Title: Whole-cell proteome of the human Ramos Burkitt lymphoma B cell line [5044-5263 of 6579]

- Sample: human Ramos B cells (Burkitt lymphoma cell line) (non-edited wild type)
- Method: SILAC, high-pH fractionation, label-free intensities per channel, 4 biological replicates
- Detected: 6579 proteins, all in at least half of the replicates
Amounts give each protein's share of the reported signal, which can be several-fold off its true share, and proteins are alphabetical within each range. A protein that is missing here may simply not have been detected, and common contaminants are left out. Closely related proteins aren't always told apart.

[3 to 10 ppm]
- AGTPBP1
- ALKBH1
- ALKBH4
- ALKBH8
- ANXA6
- ASAP3
- ASB6
- ASL
- ATRIP
- BARD1
- BCKDK
- CANT1
- CASP4
- CCDC137
- CCDC32
- CCNL1
- CCNY
- CCNYL1
- CD28
- CDC7
- CDS2
- CEP85L
- CHCHD7
- CLN5
- CMC4
- CUL9
- DDX11
- DESI2
- ETV6
- FGFR1OP2
- FOXO1
- FRA10AC1
- GMEB2
- GRAMD4
- GTSE1
- HDAC8
- HERPUD1
- HPS4
- ING2
- IRF5
- KAT6A
- KDM6A
- KMT2B
- LSM10
- MALSU1
- MAP2K7
- MAST2
- MED8
- MIB1
- MIEF1
- MIS18BP1
- MLF2
- MOSPD2
- MPG
- MRPL32
- MSL1
- MTERF1
- NAAA
- NDUFA1
- NFAT5
- NME6
- NT5DC3
- NUBPL
- OBI1
- PCBD2
- PHF20L1
- PIBF1
- PLBD2
- POLB
- PTCD2
- RAD1
- RANBP6
- RAPGEF1
- RMI2
- RNF181
- RNF5
- RPP25L
- RPUSD4
- SAC3D1
- SDHAF3
- SENP2
- SHARPIN
- SHPRH
- SLC12A6
- SLC39A7
- SLC43A1
- SMC1B
- SPG7
- SPINT2
- STARD7
- STXBP5
- SUMO3
- SYTL1
- TCIRG1
- TIMM17B
- TMEM41B
- TOLLIP
- TSEN54
- TTC7A
- TYMP
- UBN2
- UGT8
- ULK3
- USF2
- WDR47
- YOD1
- ZBTB21
- ZBTB7A
- ZFYVE16
- ZGPAT
- ZNF414
- ZNF593
- ZYG11B

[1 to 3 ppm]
- AAMDC
- ADAT2
- AGA
- AGFG2
- AKT1S1
- ANAPC16
- ANGEL2
- AP5M1
- ARHGAP5
- ARL5B
- ASZ1
- AUH
- BRPF1
- CCDC59
- CDK5RAP2
- CEP83
- CLCN7
- CUX2
- DAP
- DENND4B
- DERL2
- DNAH10
- DNAJC6
- DNLZ
- E2F5
- EBAG9
- ECE1
- EDEM3
- EFR3A
- EHBP1
- FAM118A
- FDX2
- GAA
- GDE1
- GPN3
- GTPBP2
- H6PD
- HAUS7
- KDSR
- KIF18B
- LACTB
- LDLR
- LEF1
- LMF2
- LRRC20
- MBIP
- MBNL3
- MED19
- METTL26
- MLLT1
- MPV17
- MTIF3
- MVP
- MX1
- NABP2
- NDOR1
- NSMAF
- NUDT4
- NXT1
- ORMDL3
- PAGR1
- PLEKHF2
- PNPLA4
- POLR2F
- POLR3G
- PPCDC
- PSMA8
- PTDSS1
- RAB3A
- RB1CC1
- RBFA
- RC3H1
- RFXANK
- RINL
- RP9
- RTN1
- RUBCN
- SETDB1
- SETMAR
- SLC29A1
- SMTN
- SNAP47
- SNX29P2
- SP110
- SPPL2A
- SRSF8
- STEEP1
- STX10
- SVIP
- TIPIN
- TMED3
- TMEM120A
- TMEM135
- TNKS1BP1
- TRAF1
- TRMT10A
- TRPM7
- TSEN15
- TUBGCP6
- TYW1/TYW1B
- UHRF2
- USP28
- VKORC1L1
- ZBTB48
- ZNF146
- ZNF277
- ZNF644